## Periplasmic nitrate reductase (napA) in Escherichia coli

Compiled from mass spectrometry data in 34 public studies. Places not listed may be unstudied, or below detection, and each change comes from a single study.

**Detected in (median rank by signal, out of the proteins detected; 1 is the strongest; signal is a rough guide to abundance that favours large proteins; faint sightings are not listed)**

- cultured cells: rank 750 of 2000 (26 studies, middle half 450 to 1200)
- cultured cells (Escherichia coli with Escherichia virus T7): rank 1100 of 2700 (1 study)
- biofilm: rank 1200 of 2400 (1 study)
- cultured cells (Escherichia coli with Escherichia phage hildybeyeler): rank 1500 of 2400 (1 study)

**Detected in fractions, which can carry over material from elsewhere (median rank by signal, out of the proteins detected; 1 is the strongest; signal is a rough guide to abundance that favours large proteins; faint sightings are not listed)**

- cultured cells, membrane vesicles, gradient fraction 10: rank 320 of 1100 (1 study)
- cultured cells, membrane vesicles: rank 400 of 1500 (1 study)
- cultured cells, membrane vesicles, gradient fraction 8: rank 500 of 2000 (1 study)
- cultured cells, membrane vesicles, gradient fraction 7: rank 570 of 2000 (1 study)

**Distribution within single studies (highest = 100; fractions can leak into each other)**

- fractions of cultured cells: Tris/Triton X-100-soluble fraction 100, Tris-soluble fraction 84

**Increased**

- periplasmic hGH production (Hbp signal peptide) vs empty vector [Escherichia coli W3110 Δrha cells carrying a rhamnose-inducible expression vector, grown in LB]: quantified only in Hbp-hGH (n=3)
- hfq deletion vs wild type [Escherichia coli K-12 MG1655 cells grown in Gutnick minimal medium and nitrogen-starved for 24 h]: 1.7× (n=3)
- nitroxoline-resistant mutant M7 vs wild type [Escherichia coli ATCC 25922 grown to early stationary phase in Mueller-Hinton broth]: 1.8× (n=4)
- mnmA deletion vs wild type [Escherichia coli BW25113 cells grown anaerobically in LB with nitrate]: 2.2× (n=3)
- tolC ybjP double deletion vs wild type, exponential phase [Escherichia coli BW25113 cells grown in Mueller Hinton broth, exponential phase]: 2× (n=3)

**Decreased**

- L31 deletion vs wild type [Escherichia coli K-12 MG1655 cells]: 6.1× (n=3)
- CP4-57 prophage deletion vs wild type, both with pMW118 vector [Escherichia coli BW25113 cultures carrying the pMW118 vector]: 3.3× (n=3)
- CP4-57 prophage deletion vs wild type, mid-log in LB [Escherichia coli MG1655 cultures]: 1.9× (n=3)
- fur deletion vs wild type, anaerobic growth [uropathogenic Escherichia coli CFT073 cells grown in MOPS glucose minimal medium]: 1.8× (n=3)
- aerobic vs anaerobic growth, wild type [uropathogenic Escherichia coli CFT073 cells grown in MOPS glucose minimal medium]: 5× (n=3)
- fur deletion vs wild type, anaerobic growth [Escherichia coli K-12 MG1655 cells grown in MOPS glucose minimal medium]: 2.4× (n=3)
- fur deletion vs wild type, aerobic growth [Escherichia coli K-12 MG1655 cells grown in MOPS glucose minimal medium]: 15× (n=3); this study has 2 more such comparisons
- sdsR deletion vs wild type [Escherichia coli K-12 MG1655 cells grown in Gutnick minimal medium and nitrogen-starved for 24 h]: 1.4× (n=3)
- lon E240K suppressor vs rnpA49 parent, both at 30 C [Escherichia coli K-12 MG1655 cultures]: 2.1× (n=2)
- 5x rnpA49 amplification vs rnpA49 parent, both at 30 C [Escherichia coli K-12 MG1655 cultures]: 1.6× (n=2)
- tusA deletion vs wild type [Escherichia coli BW25113 cells grown anaerobically in LB with nitrate]: 1.7× (n=3)
- tolC ybjP double deletion vs wild type, stationary phase [Escherichia coli BW25113 cells grown in Mueller Hinton broth, stationary phase]: 1.5× (n=3)
- tsp deletion vs wild type [Escherichia coli K-12 MG1655 cells in late stationary phase LB culture]: 1.6× (n=3)

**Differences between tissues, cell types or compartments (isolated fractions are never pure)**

- Tris/Triton X-100-soluble fraction vs Tris-soluble fraction [Escherichia coli K-12 MG1655 cells grown in LB to early stationary phase]: 1.8× higher (n=3)